**Cyp6d5 – Probable cytochrome P450 6d5, Drosophila melanogaster**

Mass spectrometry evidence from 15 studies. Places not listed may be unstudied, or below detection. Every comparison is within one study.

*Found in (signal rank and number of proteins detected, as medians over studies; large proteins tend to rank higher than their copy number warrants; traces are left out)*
male accessory gland	#410 of 1500 (1 study)
prepupa	#890 of 6900 (1 study)
head	#820 of 4600 (4 studies, 77 to 1100)
larva	#950 of 5100 (2 studies, 760 to 1100)
female reproductive tract	#570 of 1700 (1 study)
whole body	#850 of 3100 (3 studies, 570 to 930)
testis	#1400 of 5700 (1 study)
midgut	#730 of 1400 (3 studies, 120 to 820)
flight muscle	#1300 of 2200 (1 study)
S2R+ cells	#2600 of 4200 (1 study)

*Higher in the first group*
heterozygous atg2 mutation vs mtDNA mutator alone, in whole third instar Drosophila melanogaster larvae: 2.3x (n=4)
heterozygous dilp1 mutation vs mtDNA mutator alone, in whole third instar Drosophila melanogaster larvae: 4.8x (n=4)
heterozygous tim14 mutation vs mtDNA mutator alone, in whole third instar Drosophila melanogaster larvae: 3.8x (n=4)

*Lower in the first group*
POLγ exonuclease-deficient mtDNA mutator vs tamas wild-type control, in fat body of third instar Drosophila melanogaster larvae: 2.4x (n=4)
POLγ exonuclease-deficient mtDNA mutator vs tamas wild-type control, in whole third instar Drosophila melanogaster larvae: 2.2x (n=4)